Title: BT_3331 (SusD homolog) in Bacteroides thetaiotaomicron [Q8A2H4]

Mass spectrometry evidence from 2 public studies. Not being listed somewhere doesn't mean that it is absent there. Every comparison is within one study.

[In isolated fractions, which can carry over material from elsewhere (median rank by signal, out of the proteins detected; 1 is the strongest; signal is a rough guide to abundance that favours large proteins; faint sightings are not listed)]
• cultured cells, outer membrane vesicles — #180 of 760 (1 study)

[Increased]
• mucin vs glucose as sole carbon source [Bacteroides thetaiotaomicron VPI-5482 cultures in minimal medium]: quantified only in Mucin (n=3)
• glucose-6-phosphate dehydrogenase (BT1221) deletion vs wild type [outer membrane vesicles from cultures of Bacteroides thetaiotaomicron VPI-5482]: 1.7-fold (n=5)